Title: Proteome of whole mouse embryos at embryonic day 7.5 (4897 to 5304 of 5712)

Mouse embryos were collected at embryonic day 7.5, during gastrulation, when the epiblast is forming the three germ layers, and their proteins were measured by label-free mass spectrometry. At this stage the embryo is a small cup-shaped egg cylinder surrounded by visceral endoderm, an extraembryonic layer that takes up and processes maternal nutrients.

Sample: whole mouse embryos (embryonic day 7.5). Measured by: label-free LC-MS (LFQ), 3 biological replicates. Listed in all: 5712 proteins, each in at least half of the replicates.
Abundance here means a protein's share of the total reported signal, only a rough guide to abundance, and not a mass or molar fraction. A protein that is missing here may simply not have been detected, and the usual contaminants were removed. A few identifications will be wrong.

- Vps45, Vacuolar protein sorting-associated protein 45 | 4.9 ppm
- Slc30a1, Proton-coupled zinc antiporter SLC30A1 | 4.9 ppm, seen in 2 of 3
- Timm17a, Mitochondrial import inner membrane translocase subunit Tim17-A | 4.9 ppm
- Klc3, Kinesin light chain 3 | 4.9 ppm
- Abcc2, ATP-binding cassette sub-family C member 2 | 4.9 ppm
- Pdpk1, 3-phosphoinositide-dependent protein kinase 1 | 4.9 ppm
- P3h2, Prolyl 3-hydroxylase 2 | 4.9 ppm
- Tinf2, TERF1-interacting nuclear factor 2 | 4.9 ppm
- Kansl2, KAT8 regulatory NSL complex subunit 2 | 4.9 ppm
- Auh, Methylglutaconyl-CoA hydratase, mitochondrial | 4.9 ppm
- Degs1, Sphingolipid delta(4)-desaturase DES1 | 4.9 ppm, seen in 2 of 3
- Niban1, Protein Niban 1 | 4.9 ppm
- Tnip1, TNFAIP3-interacting protein 1 | 4.9 ppm
- Jmjd7, Bifunctional peptidase and (3S)-lysyl hydroxylase Jmjd7 | 4.9 ppm
- Cenpc, Centromere protein C | 4.8 ppm
- Mllt10, Protein AF-10 | 4.8 ppm
- Szrd1, SUZ RNA-binding domain-containing | 4.8 ppm
- Map3k20, Protein kinase domain-containing protein | 4.8 ppm
- Atg2a, Autophagy-related protein 2 homolog A | 4.8 ppm
- Spg11, Spatacsin | 4.8 ppm
- Cnot4, CCR4-NOT transcription complex subunit 4 | 4.8 ppm
- Slc7a8, Large neutral amino acids transporter small subunit 2 | 4.8 ppm, seen in 2 of 3
- Aup1, Lipid droplet-regulating VLDL assembly factor AUP1 | 4.8 ppm
- Slc1a4, Neutral amino acid transporter A | 4.8 ppm, seen in 2 of 3
- Pole4, DNA polymerase epsilon subunit 4 | 4.8 ppm
- Tpd52l1, Tumor protein D53 | 4.8 ppm
- Stat5b, Signal transducer and activator of transcription 5B | 4.8 ppm
- Dguok, Deoxyguanosine kinase, mitochondrial | 4.8 ppm
- Map1a, Microtubule-associated protein 1A | 4.8 ppm
- Zgpat, Zinc finger CCCH-type with G patch domain-containing protein | 4.8 ppm
- Pias1, E3 SUMO-protein ligase PIAS1 | 4.8 ppm
- Emc4, ER membrane protein complex subunit 4 | 4.8 ppm
- Kmt2a, Histone-lysine N-methyltransferase 2A | 4.8 ppm
- Armcx2, Armadillo repeat-containing X-linked protein 2 | 4.8 ppm, seen in 2 of 3
- Mthfr, Methylenetetrahydrofolate reductase (NADPH) | 4.8 ppm
- Bltp2, Bridge-like lipid transfer protein family member 2 | 4.8 ppm
- Stx4, Syntaxin-4 | 4.7 ppm
- Foxp1, Forkhead box protein P1 | 4.7 ppm, seen in 2 of 3
- Chmp7, Charged multivesicular body protein 7 | 4.7 ppm
- Sil1, Nucleotide exchange factor SIL1 | 4.7 ppm
- Ddx19b, RNA helicase | 4.7 ppm
- Edem3, ER degradation-enhancing alpha-mannosidase-like protein 3 | 4.7 ppm
- Pdp2, [Pyruvate dehydrogenase [acetyl-transferring]]-phosphatase 2, mitochondrial | 4.7 ppm
- Setd6, N-lysine methyltransferase SETD6 | 4.7 ppm
- Otud7b, OTU domain-containing protein 7B | 4.7 ppm
- Dsc2, Desmocollin-2 | 4.7 ppm
- Acp2, Lysosomal acid phosphatase | 4.7 ppm
- Etnk1, Ethanolamine kinase 1 | 4.7 ppm
- Q5XFZ0, UPF0711 protein C18orf21 homolog | 4.7 ppm
- Tysnd1, Peroxisomal leader peptide-processing protease | 4.7 ppm
- Celf2, CUGBP Elav-like family member 2 | 4.7 ppm
- App, Amyloid-beta precursor protein | 4.7 ppm
- Smug1, Single-strand selective monofunctional uracil DNA glycosylase | 4.7 ppm
- Cdh3, Cadherin-3 | 4.7 ppm
- Slc35e1, Solute carrier family 35 member E1 | 4.7 ppm
- Enpp3, Ectonucleotide pyrophosphatase/phosphodiesterase family member 3 | 4.7 ppm, seen in 2 of 3
- Slc6a6, Sodium- and chloride-dependent taurine transporter | 4.6 ppm
- Kif1a, Kinesin-like protein KIF1A | 4.6 ppm
- Gcc1, GRIP and coiled-coil domain-containing protein 1 | 4.6 ppm
- Svil, Supervillin | 4.6 ppm
- Fst, Follistatin | 4.6 ppm
- Gpat4, Glycerol-3-phosphate acyltransferase 4 | 4.6 ppm
- Ammecr1, Nuclear protein AMMECR1 | 4.6 ppm, seen in 2 of 3
- Rnf138, E3 ubiquitin-protein ligase RNF138 | 4.6 ppm
- Necap2, Adaptin ear-binding coat-associated protein 2 | 4.6 ppm
- Acox1, Peroxisomal acyl-coenzyme A oxidase 1 | 4.6 ppm
- Pex16, Peroxisomal membrane protein PEX16 | 4.6 ppm
- Akap10, A-kinase anchor protein 10, mitochondrial | 4.6 ppm
- Ergic2, Endoplasmic reticulum-Golgi intermediate compartment protein 2 | 4.6 ppm, seen in 2 of 3
- Clcc1, Chloride channel CLIC-like protein 1 | 4.6 ppm
- Retreg3, Reticulophagy regulator 3 | 4.6 ppm
- Lyrm4, LYR motif-containing protein 4 | 4.6 ppm
- Fam118b, Protein FAM118B | 4.6 ppm
- Spty2d1, Protein SPT2 homolog | 4.6 ppm
- Glcci1, Glucocorticoid-induced transcript 1 protein | 4.6 ppm
- Hsd17b7, 3-keto-steroid reductase/17-beta-hydroxysteroid dehydrogenase 7 | 4.6 ppm
- Zfyve19, Abscission/NoCut checkpoint regulator | 4.6 ppm, seen in 2 of 3
- Atp13a3, Polyamine-transporting ATPase 13A3 | 4.6 ppm
- Cwc25, Pre-mRNA-splicing factor CWC25 homolog | 4.6 ppm
- Myo5b, Unconventional myosin-Vb | 4.6 ppm
- Ighmbp2, DNA-binding protein SMUBP-2 | 4.6 ppm
- Chd3, Chromodomain helicase DNA binding protein 3 | 4.6 ppm
- Cenpu, Centromere protein U | 4.6 ppm
- Q9D7E4, UPF0449 protein C19orf25 homolog | 4.6 ppm, seen in 2 of 3
- Lnpep, Leucyl-cystinyl aminopeptidase | 4.6 ppm
- Mrpl48, Large ribosomal subunit protein mL48 | 4.6 ppm
- Dcaf11, DDB1- and CUL4-associated factor 11 | 4.5 ppm
- Ccnl2, Cyclin-L2 | 4.5 ppm
- Kif18b, Kinesin-like protein KIF18B | 4.5 ppm
- Bcl10, B-cell lymphoma/leukemia 10 | 4.5 ppm
- Taf6l, TAF6-like RNA polymerase II p300/CBP-associated factor-associated factor 65 kDa subunit 6L | 4.5 ppm
- Prpf18, Pre-mRNA-splicing factor 18 | 4.5 ppm
- Smg5, Nonsense-mediated mRNA decay factor SMG5 | 4.5 ppm, seen in 2 of 3
- Mpp7, MAGUK p55 subfamily member 7 | 4.5 ppm
- Mtmr14, Phosphatidylinositol-3,5-bisphosphate 3-phosphatase MTMR14 | 4.5 ppm
- Ckap2l, Cytoskeleton-associated protein 2-like | 4.5 ppm, seen in 2 of 3
- Pip5k1c, Phosphatidylinositol 4-phosphate 5-kinase type-1 gamma | 4.5 ppm
- Gpatch1, G patch domain-containing protein 1 | 4.5 ppm
- Serpina3m, Serine protease inhibitor A3M | 4.5 ppm, seen in 2 of 3
- Rnf220, E3 ubiquitin-protein ligase Rnf220 | 4.5 ppm, seen in 2 of 3
- Slc35f2, Solute carrier family 35 member F2 | 4.5 ppm
- Ccdc51, Mitochondrial potassium channel | 4.5 ppm
- Hsdl1, Inactive hydroxysteroid dehydrogenase-like protein 1 | 4.5 ppm
- Ndor1, NADPH-dependent diflavin oxidoreductase 1 | 4.5 ppm
- Slc2a2, Solute carrier family 2, facilitated glucose transporter member 2 | 4.5 ppm
- Isca2, Iron-sulfur cluster assembly 2 homolog, mitochondrial | 4.5 ppm
- Pan3, PAN2-PAN3 deadenylation complex subunit Pan3 | 4.5 ppm
- Tex30, Testis-expressed protein 30 | 4.5 ppm
- Spryd7, SPRY domain-containing protein 7 | 4.5 ppm, seen in 2 of 3
- Bcs1l, Mitochondrial chaperone BCS1 | 4.5 ppm
- Gpam, Glycerol-3-phosphate acyltransferase 1, mitochondrial | 4.5 ppm
- Kdm6b, Lysine-specific demethylase 6B | 4.5 ppm
- Kif14, Kinesin-like protein KIF14 | 4.4 ppm
- Pipox, Peroxisomal sarcosine oxidase | 4.4 ppm
- Appl2, DCC-interacting protein 13-beta | 4.4 ppm
- Nrp1, Neuropilin-1 | 4.4 ppm
- Dxo, Decapping and exoribonuclease protein | 4.4 ppm
- Ddc, Aromatic-L-amino-acid decarboxylase | 4.4 ppm
- Gdpgp1, GDP-D-glucose phosphorylase 1 | 4.4 ppm
- Sumf1, Formylglycine-generating enzyme | 4.4 ppm
- Ccdc97, Coiled-coil domain-containing protein 97 | 4.4 ppm
- Ctu1, Cytoplasmic tRNA 2-thiolation protein 1 | 4.4 ppm, seen in 2 of 3
- Bst2, Bone marrow stromal antigen 2 | 4.4 ppm
- Echdc1, Ethylmalonyl-CoA decarboxylase | 4.4 ppm
- Amacr, Alpha-methylacyl-CoA racemase | 4.4 ppm
- Clspn, Claspin | 4.4 ppm
- Golga7, Golgin subfamily A member 7 | 4.4 ppm
- Ephx2, Bifunctional epoxide hydrolase 2 | 4.4 ppm
- D2hgdh, D-2-hydroxyglutarate dehydrogenase, mitochondrial | 4.4 ppm
- Arhgap10, Rho GTPase-activating protein 10 | 4.4 ppm
- Shroom3, Protein Shroom3 | 4.4 ppm
- Ror1, Inactive tyrosine-protein kinase transmembrane receptor ROR1 | 4.4 ppm
- Maob, Amine oxidase [flavin-containing] B | 4.4 ppm
- Rad54l, DNA repair and recombination protein RAD54-like | 4.4 ppm
- Myorg, Myogenesis-regulating glycosidase | 4.4 ppm
- Mmp14, Matrix metalloproteinase-14 | 4.4 ppm, seen in 2 of 3
- Exoc6, Exocyst complex component 6 | 4.4 ppm
- Dennd5b, DENN domain-containing protein 5B | 4.4 ppm
- Pkd2, Polycystin-2 | 4.4 ppm
- Slc12a4, Solute carrier family 12 member 4 | 4.4 ppm
- Serpine2, Glia-derived nexin | 4.3 ppm
- Hsbp1, Heat shock factor-binding protein 1 | 4.3 ppm, seen in 2 of 3
- Rbmx2, RNA-binding motif protein, X-linked 2 | 4.3 ppm, seen in 2 of 3
- Frmd8, FERM domain-containing protein 8 | 4.3 ppm
- Ttc13, Tetratricopeptide repeat domain 13 | 4.3 ppm, seen in 2 of 3
- Wdr41, WD repeat-containing protein 41 | 4.3 ppm
- Lsm1, U6 snRNA-associated Sm-like protein LSm1 | 4.3 ppm, seen in 2 of 3
- Mau2, MAU2 chromatid cohesion factor homolog | 4.3 ppm
- Znf280d, Zinc finger protein 280D | 4.3 ppm, seen in 2 of 3
- Nol4l, Nucleolar protein 4-like | 4.3 ppm
- Vtn, Vitronectin | 4.3 ppm, seen in 2 of 3
- Atxn3, Ataxin-3 | 4.3 ppm
- Fadd, FAS-associated death domain protein | 4.3 ppm, seen in 2 of 3
- Cfap36, Cilia- and flagella-associated protein 36 | 4.3 ppm
- Lrrn4, Leucine-rich repeat neuronal protein 4 | 4.3 ppm
- Map2, Microtubule-associated protein 2 | 4.3 ppm
- Secisbp2, Selenocysteine insertion sequence-binding protein 2 | 4.3 ppm
- Igkv9-124, Immunoglobulin kappa chain variable 9-124 | 4.3 ppm, seen in 2 of 3
- Abhd16a, Phosphatidylserine lipase ABHD16A | 4.3 ppm
- Mllt1, Btk-PH-domain binding protein | 4.3 ppm, seen in 2 of 3
- Tssc4, U5 small nuclear ribonucleoprotein TSSC4 | 4.3 ppm, seen in 2 of 3
- Tsc1, Hamartin | 4.3 ppm
- Mrps18a, Large ribosomal subunit protein mL66 | 4.3 ppm, seen in 2 of 3
- Kctd5, BTB/POZ domain-containing protein KCTD5 | 4.3 ppm
- Septin10, Septin-10 | 4.2 ppm, seen in 2 of 3
- Casp8, Caspase-8 | 4.2 ppm
- Vps37c, Vacuolar protein sorting-associated protein 37C | 4.2 ppm
- Trmt10a, tRNA methyltransferase 10 homolog A | 4.2 ppm, seen in 2 of 3
- Ccnd2, G1/S-specific cyclin-D2 | 4.2 ppm
- Sh3kbp1, SH3 domain-containing kinase-binding protein 1 | 4.2 ppm
- Kdm8, Bifunctional peptidase and arginyl-hydroxylase JMJD5 | 4.2 ppm
- Tyw3, tRNA wybutosine-synthesizing protein 3 homolog | 4.2 ppm
- 2310022A10Rik, Uncharacterized protein C19orf47 homolog | 4.2 ppm
- Gna14, Guanine nucleotide-binding protein subunit alpha-14 | 4.2 ppm
- Grpel2, GrpE protein homolog 2, mitochondrial | 4.2 ppm
- Vps37a, Vacuolar protein sorting-associated protein 37A | 4.2 ppm
- Amd1/Amd2, S-adenosylmethionine decarboxylase proenzyme 1 | 4.2 ppm, seen in 2 of 3
- Stim2, Stromal interaction molecule 2 | 4.2 ppm, seen in 2 of 3
- Shroom2, Protein Shroom2 | 4.2 ppm
- Pvr, Cd155 | 4.2 ppm
- Ift57, Intraflagellar transport protein 57 homolog | 4.2 ppm, seen in 2 of 3
- Cenpq, Centromere protein Q | 4.2 ppm
- Camlg, Guided entry of tail-anchored proteins factor CAMLG | 4.2 ppm
- Rnf10, E3 ubiquitin-protein ligase RNF10 | 4.1 ppm
- Loxl3, Lysyl oxidase homolog 3 | 4.1 ppm
- Yipf4, Protein YIPF4 | 4.1 ppm, seen in 2 of 3
- Os9, Endoplasmic reticulum lectin | 4.1 ppm
- Engase, Cytosolic endo-beta-N-acetylglucosaminidase | 4.1 ppm
- Tbc1d10b, TBC1 domain family member 10B | 4.1 ppm
- Etv6, Transcription factor ETV6 | 4.1 ppm
- Rnf14, E3 ubiquitin-protein ligase RNF14 | 4.1 ppm, seen in 2 of 3
- Prdm10, PR domain zinc finger protein 10 | 4.1 ppm
- Man2c1, Alpha-mannosidase 2C1 | 4.1 ppm
- Tpcn1, Two pore calcium channel protein 1 | 4.1 ppm
- Ccdc134, Coiled-coil domain-containing protein 134 | 4.1 ppm
- Lactb, Serine beta-lactamase-like protein LACTB, mitochondrial | 4.1 ppm, seen in 2 of 3
- Foxp4, Forkhead box protein P4 | 4.1 ppm, seen in 2 of 3
- Grtp1, Growth hormone-regulated TBC protein 1 | 4.1 ppm
- Cdc45, Cell division control protein 45 homolog | 4.1 ppm
- Gpalpp1, GPALPP motifs-containing protein 1 | 4.1 ppm
- Mkrn2, E3 ubiquitin-protein ligase makorin-2 | 4 ppm
- Med18, Mediator of RNA polymerase II transcription subunit 18 | 4 ppm, seen in 2 of 3
- Fbxo3, F-box only protein 3 | 4 ppm, seen in 2 of 3
- Tor1aip2, Torsin-1A-interacting protein 2 | 4 ppm, seen in 2 of 3
- Twsg1, Twisted gastrulation protein homolog 1 | 4 ppm
- Capn1, Calpain-1 catalytic subunit | 4 ppm
- Ankrd49, Ankyrin repeat domain-containing protein 49 | 4 ppm
- Amph, Amphiphysin | 4 ppm, seen in 2 of 3
- Nopchap1, NOP protein chaperone 1 | 4 ppm
- Cab39l, Calcium-binding protein 39-like | 4 ppm, seen in 2 of 3
- Epn1, Epsin-1 | 4 ppm
- Tmem263, Transmembrane protein 263 | 4 ppm, seen in 2 of 3
- Gm45808, Predicted gene 45808 | 4 ppm
- Bcl7a, B-cell CLL/lymphoma 7 protein family member A | 4 ppm, seen in 2 of 3
- Fut11, GDP-fucose protein O-fucosyltransferase 4 | 4 ppm
- Uros, Uroporphyrinogen-III synthase | 4 ppm, seen in 2 of 3
- Hax1, HCLS1-associated protein X-1 | 4 ppm
- Hs2st1, Heparan sulfate 2-O-sulfotransferase 1 | 4 ppm
- Wdr91, WD repeat-containing protein 91 | 4 ppm
- Akr1e2, 1,5-anhydro-D-fructose reductase | 4 ppm
- Galns, N-acetylgalactosamine-6-sulfatase | 4 ppm
- Hspa12b, Heat shock 70 kDa protein 12B | 4 ppm, seen in 2 of 3
- Cyth2, Cytohesin-2 | 4 ppm
- Mgme1, Mitochondrial genome maintenance exonuclease 1 | 4 ppm
- Dtx2, Probable E3 ubiquitin-protein ligase DTX2 | 4 ppm
- Coa6, Cytochrome c oxidase assembly factor 6 homolog | 3.9 ppm
- Gli3, Transcriptional activator GLI3 | 3.9 ppm
- Arl6ip4, ADP-ribosylation factor-like protein 6-interacting protein 4 | 3.9 ppm, seen in 2 of 3
- Tsen2, tRNA-splicing endonuclease subunit Sen2 | 3.9 ppm
- Mindy1, Ubiquitin carboxyl-terminal hydrolase MINDY-1 | 3.9 ppm
- Nagpa, N-acetylglucosamine-1-phosphodiester alpha-N-acetylglucosaminidase | 3.9 ppm
- Ankrd11, Ankyrin repeat domain-containing protein 11 | 3.9 ppm
- Tmem97, Sigma intracellular receptor 2 | 3.9 ppm, seen in 2 of 3
- Cnot7, CCR4-NOT transcription complex subunit 7 | 3.9 ppm, seen in 2 of 3
- Bak1, Bcl-2 homologous antagonist/killer | 3.9 ppm, seen in 2 of 3
- Bag4, BAG family molecular chaperone regulator 4 | 3.9 ppm
- Gprasp3, G protein-coupled receptor associated sorting protein 3 | 3.9 ppm
- Tcf20, Transcription factor 20 | 3.9 ppm, seen in 2 of 3
- Ntpcr, Cancer-related nucleoside-triphosphatase homolog | 3.9 ppm
- Pik3r2, Phosphatidylinositol 3-kinase regulatory subunit beta | 3.9 ppm
- Sdc1, Syndecan-1 | 3.9 ppm, seen in 2 of 3
- Pdzd11, PDZ domain-containing protein 11 | 3.9 ppm, seen in 2 of 3
- Ints6l, Integrator complex subunit 6-like | 3.9 ppm
- Rxrb, Retinoic acid receptor RXR-beta | 3.9 ppm
- Mars2, Methionine--tRNA ligase, mitochondrial | 3.9 ppm
- Apc, Adenomatous polyposis coli protein | 3.9 ppm
- Otud5, OTU domain-containing protein 5 | 3.9 ppm
- Lipa, Lysosomal acid lipase/cholesteryl ester hydrolase | 3.9 ppm, seen in 2 of 3
- Znf629, Zinc finger protein 629 | 3.8 ppm
- Gmfg, Glia maturation factor gamma | 3.8 ppm
- Ints15, Integrator complex subunit 15 | 3.8 ppm
- Masp2, Mannan-binding lectin serine protease 2 | 3.8 ppm, seen in 2 of 3
- Lpcat4, Lysophospholipid acyltransferase LPCAT4 | 3.8 ppm
- Tcf7l1, Transcription factor 7-like 1 | 3.8 ppm
- Ino80b, INO80 complex subunit B | 3.8 ppm
- Pex3, Peroxisomal biogenesis factor 3 | 3.8 ppm
- Gorasp1, Golgi reassembly-stacking protein 1 | 3.8 ppm
- Stx6, Syntaxin-6 | 3.8 ppm, seen in 2 of 3
- Fnbp1, Formin-binding protein 1 | 3.8 ppm
- Alg3, Dol-P-Man:Man(5)GlcNAc(2)-PP-Dol alpha-1,3-mannosyltransferase | 3.8 ppm
- Erlec1, Endoplasmic reticulum lectin 1 | 3.8 ppm
- Cacul1, CDK2-associated and cullin domain-containing protein 1 | 3.8 ppm
- Pus3, tRNA pseudouridine(38/39) synthase | 3.8 ppm
- Zfp91, E3 ubiquitin-protein ligase ZFP91 | 3.8 ppm
- Wee1, Wee1-like protein kinase | 3.8 ppm
- Tpm2, Tropomyosin beta chain | 3.8 ppm, seen in 2 of 3
- Elmod2, ELMO domain-containing protein 2 | 3.8 ppm
- Fkbpl, FK506-binding protein-like | 3.8 ppm
- Wwp2, NEDD4-like E3 ubiquitin-protein ligase WWP2 | 3.8 ppm
- Nadk, NAD kinase | 3.8 ppm
- Ormdl3, ORM1-like protein 3 | 3.8 ppm, seen in 2 of 3
- Znf608, Zinc finger protein 608 | 3.8 ppm, seen in 2 of 3
- Ibtk, Inhibitor of Bruton tyrosine kinase | 3.8 ppm, seen in 2 of 3
- Ggcx, Vitamin K-dependent gamma-carboxylase | 3.8 ppm
- Znf277, Zinc finger protein 277 | 3.8 ppm
- Klhl11, Kelch-like protein 11 | 3.8 ppm
- Nek3, Serine/threonine-protein kinase Nek3 | 3.8 ppm
- Nenf, Neudesin | 3.8 ppm
- Cep85, Centrosomal protein of 85 kDa | 3.7 ppm
- Wdr59, GATOR2 complex protein WDR59 | 3.7 ppm
- Sin3b, Paired amphipathic helix protein Sin3b | 3.7 ppm
- Gata6, Transcription factor GATA-6 | 3.7 ppm
- Kctd3, BTB/POZ domain-containing protein KCTD3 | 3.7 ppm, seen in 2 of 3
- Sp3, Transcription factor Sp3 | 3.7 ppm, seen in 2 of 3
- Cep78, Centrosomal protein of 78 kDa | 3.7 ppm
- Thnsl2, Threonine synthase-like 2 | 3.7 ppm
- Arhgef26, Rho guanine nucleotide exchange factor 26 | 3.7 ppm
- Cracd, Capping protein-inhibiting regulator of actin dynamics | 3.7 ppm
- 2410004B18Rik, UPF0690 protein C1orf52 homolog | 3.7 ppm
- Btbd2, Btbd2 protein | 3.7 ppm
- Arhgef12, Rho guanine nucleotide exchange factor 12 | 3.7 ppm, seen in 2 of 3
- Myo10, Unconventional myosin-X | 3.7 ppm
- Unc119, Protein unc-119 homolog A | 3.7 ppm
- Bsdc1, BSD domain-containing protein 1 | 3.7 ppm
- Pcgf1, Polycomb group RING finger protein 1 | 3.7 ppm
- Mutyh, Adenine DNA glycosylase | 3.7 ppm
- Q80X32, UPF0461 protein C5orf24 homolog | 3.7 ppm
- Uxt, Protein UXT | 3.7 ppm
- Slc35a1, CMP-sialic acid transporter | 3.7 ppm, seen in 2 of 3
- Zeb2, Zinc finger E-box-binding homeobox 2 | 3.7 ppm
- Akap11, A kinase anchor protein 11 | 3.7 ppm
- Mcc, EF-hand domain-containing protein | 3.7 ppm
- Gnao1, Guanine nucleotide-binding protein G(o) subunit alpha | 3.7 ppm, seen in 2 of 3
- Sp2, Transcription factor Sp2 | 3.7 ppm
- Pter, N-acetyltaurine hydrolase | 3.6 ppm, seen in 2 of 3
- Mrps14, Small ribosomal subunit protein uS14m | 3.6 ppm, seen in 2 of 3
- Hic2, Hypermethylated in cancer 2 protein | 3.6 ppm, seen in 2 of 3
- Isoc2a, Isochorismatase domain-containing protein 2A | 3.6 ppm, seen in 2 of 3
- Hus1, Checkpoint protein HUS1 | 3.6 ppm
- Osbpl1a, Oxysterol-binding protein-related protein 1 | 3.6 ppm
- Pdpr, Pyruvate dehydrogenase phosphatase regulatory subunit, mitochondrial | 3.6 ppm, seen in 2 of 3
- Dnttip1, Deoxynucleotidyltransferase terminal-interacting protein 1 | 3.6 ppm
- Bach1, Transcription regulator protein BACH1 | 3.6 ppm
- Stx17, Syntaxin-17 | 3.6 ppm
- Mier1, Mesoderm induction early response protein 1 | 3.6 ppm
- Myrf, Myelin regulatory factor | 3.6 ppm
- Dtnb, Dystrobrevin beta | 3.6 ppm
- Mrpl33, Large ribosomal subunit protein bL33m | 3.6 ppm, seen in 2 of 3
- Atrip, ATR-interacting protein | 3.6 ppm
- Nf1, Neurofibromin | 3.6 ppm, seen in 2 of 3
- Mnd1, Meiotic nuclear division protein 1 homolog | 3.6 ppm
- Fbxl12, F-box/LRR-repeat protein 12 | 3.6 ppm
- Tspan14, Tetraspanin-14 | 3.6 ppm
- Ncoa6, Nuclear receptor coactivator 6 | 3.5 ppm, seen in 2 of 3
- Dsn1, Kinetochore-associated protein DSN1 homolog | 3.5 ppm
- env, Envelope polyprotein | 3.5 ppm
- Flad1, FAD synthase | 3.5 ppm, seen in 2 of 3
- Spats2l, SPATS2-like protein | 3.5 ppm, seen in 2 of 3
- Alas1, 5-aminolevulinate synthase, non-specific, mitochondrial | 3.5 ppm
- Mex3b, RNA-binding protein MEX3B | 3.5 ppm, seen in 2 of 3
- Ext2, Exostosin-2 | 3.5 ppm
- Vangl1, Vang-like protein 1 | 3.5 ppm
- Zbtb33, Transcriptional regulator Kaiso | 3.5 ppm
- Pop7, Ribonuclease P protein subunit p20 | 3.5 ppm
- Gan, Gigaxonin | 3.5 ppm
- Mroh1, Maestro heat-like repeat-containing protein family member 1 | 3.5 ppm
- Zfand3, AN1-type zinc finger protein 3 | 3.5 ppm, seen in 2 of 3
- Fhl2, Four and a half LIM domains protein 2 | 3.5 ppm
- Fam133b, Protein FAM133B | 3.5 ppm, seen in 2 of 3
- Akr1b8, Aldose reductase-related protein 2 | 3.5 ppm
- Glt8d1, Glycosyltransferase 8 domain-containing protein 1 | 3.5 ppm, seen in 2 of 3
- Dtl, Denticleless protein homolog | 3.5 ppm, seen in 2 of 3
- Taf8, Transcription initiation factor TFIID subunit 8 | 3.5 ppm
- Aktip, AKT-interacting protein | 3.5 ppm
- Rps6ka6, Ribosomal protein S6 kinase alpha-6 | 3.5 ppm
- Ap4e1, AP-4 complex subunit epsilon-1 | 3.5 ppm
- Hdac8, Histone deacetylase 8 | 3.5 ppm
- Adck1, AarF domain-containing protein kinase 1 | 3.5 ppm
- Appbp2, Amyloid protein-binding protein 2 | 3.5 ppm, seen in 2 of 3
- Scnm1, Sodium channel modifier 1 | 3.5 ppm, seen in 2 of 3
- Arhgap11a, Rho GTPase-activating protein 11A | 3.5 ppm
- Smpd1, Sphingomyelin phosphodiesterase | 3.5 ppm, seen in 2 of 3
- Ripk3, Receptor-interacting serine/threonine-protein kinase 3 | 3.5 ppm, seen in 2 of 3
- Uxs1, UDP-glucuronic acid decarboxylase 1 | 3.5 ppm
- Kbtbd4, Kelch repeat and BTB domain-containing protein 4 | 3.5 ppm
- Slc23a1, Solute carrier family 23 member 1 | 3.5 ppm
- Nemp1, Nuclear envelope integral membrane protein 1 | 3.5 ppm
- Tgfb2, Transforming growth factor beta-2 proprotein | 3.5 ppm
- Samtor, S-adenosylmethionine sensor upstream of mTORC1 | 3.4 ppm
- Zfyve1, Zinc finger FYVE domain-containing protein 1 | 3.4 ppm, seen in 2 of 3
- Lemd2, LEM domain-containing protein 2 | 3.4 ppm
- Tspan31, Tetraspanin-31 | 3.4 ppm
- Grk6, G protein-coupled receptor kinase 6 | 3.4 ppm
- Fdx1, Adrenodoxin, mitochondrial | 3.4 ppm, seen in 2 of 3
- Cert1, Ceramide transfer protein | 3.4 ppm
- Fbh1, F-box DNA helicase 1 | 3.4 ppm
- Amfr, E3 ubiquitin-protein ligase AMFR | 3.4 ppm, seen in 2 of 3
- Sdf2, Stromal cell-derived factor 2 | 3.4 ppm, seen in 2 of 3
- Efr3a, Protein EFR3 homolog A | 3.4 ppm
- Rpusd3, Mitochondrial mRNA pseudouridine synthase Rpusd3 | 3.4 ppm
- Ldhc, L-lactate dehydrogenase C chain | 3.4 ppm
- Mib1, E3 ubiquitin-protein ligase MIB1 | 3.4 ppm, seen in 2 of 3
- Gpr107, Protein GPR107 | 3.4 ppm
- Ppp1r12c, Protein phosphatase 1 regulatory subunit 12C | 3.4 ppm
- Rabgef1, Rab5 GDP/GTP exchange factor | 3.4 ppm, seen in 2 of 3
- 4930453N24Rik, Uncharacterized protein C3orf38 homolog | 3.4 ppm
- Tenm4, Teneurin-4 | 3.4 ppm, seen in 2 of 3
- Zfp37, Zinc finger protein 37 | 3.4 ppm
- Tmem147, BOS complex subunit TMEM147 | 3.4 ppm, seen in 2 of 3
- Znf346, Zinc finger protein 346 | 3.4 ppm, seen in 2 of 3
- Lmo4, LIM domain transcription factor LMO4 | 3.4 ppm
- Tor1a, Torsin-1A | 3.4 ppm
- Cp, Ceruloplasmin | 3.4 ppm
- Ralgapa2, Ral GTPase-activating protein subunit alpha-2 | 3.4 ppm
- Ift70a1/Ift70b/Ift70a2, Intraflagellar transport protein 70A1 | 3.4 ppm, seen in 2 of 3
- Zbtb39, Zinc finger and BTB domain containing 39 | 3.4 ppm
- Fhip1b, FHF complex subunit HOOK-interacting protein 1B | 3.3 ppm
- Clu, Clusterin | 3.3 ppm
- Mospd2, Motile sperm domain-containing protein 2 | 3.3 ppm
- Pwwp2a, PWWP domain-containing protein 2A | 3.3 ppm
- Ppm1d, Protein phosphatase 1D | 3.3 ppm, seen in 2 of 3
- Sun2, SUN domain-containing protein 2 | 3.3 ppm
- Braf, Serine/threonine-protein kinase B-raf | 3.3 ppm, seen in 2 of 3
- Serinc1, Serine incorporator 1 | 3.3 ppm, seen in 2 of 3
- Rxra, Retinoic acid receptor RXR-alpha | 3.3 ppm, seen in 2 of 3
- Zbtb12, Zinc finger and BTB domain containing 12 | 3.3 ppm, seen in 2 of 3
- Znf787, Zinc finger protein 787 | 3.3 ppm, seen in 2 of 3
- Ube2j2, Ubiquitin-conjugating enzyme E2 J2 | 3.3 ppm
- Mis18a, Protein Mis18-alpha | 3.3 ppm
- Eif2ak2, Interferon-induced, double-stranded RNA-activated protein kinase | 3.3 ppm, seen in 2 of 3
- Znf740, Zinc finger protein 740 | 3.3 ppm
- Gtf3c6, General transcription factor 3C polypeptide 6 | 3.3 ppm
- Vwa8, von Willebrand factor A domain-containing protein 8 | 3.3 ppm
- Usp11, Ubiquitin carboxyl-terminal hydrolase 11 | 3.3 ppm, seen in 2 of 3
- Kyat3, Kynurenine--oxoglutarate transaminase 3 | 3.3 ppm
- Pstk, L-seryl-tRNA(Sec) kinase | 3.3 ppm
- Thy1, Thy-1 membrane glycoprotein | 3.3 ppm, seen in 2 of 3
- Tbck, TBC domain-containing protein kinase-like protein | 3.3 ppm, seen in 2 of 3